== Chlamydomonas reinhardtii CHLRE_02g142687v5, ADP-ribosylation factor ==

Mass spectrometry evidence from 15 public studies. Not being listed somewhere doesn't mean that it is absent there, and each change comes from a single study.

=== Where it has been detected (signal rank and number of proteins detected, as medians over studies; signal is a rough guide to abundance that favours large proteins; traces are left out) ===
• cultured cells — #340 of 2600 (11 studies, middle half 230 to 370)

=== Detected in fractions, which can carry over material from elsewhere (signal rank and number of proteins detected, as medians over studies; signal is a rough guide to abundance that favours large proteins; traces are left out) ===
• cilia — #180 of 1100 (1 study)
• cultured cells, cilia — #160 of 820 (1 study)
• cultured cells, thylakoids — #310 of 2200 (1 study)
• cultured cells, membranes — #310 of 1800 (1 study)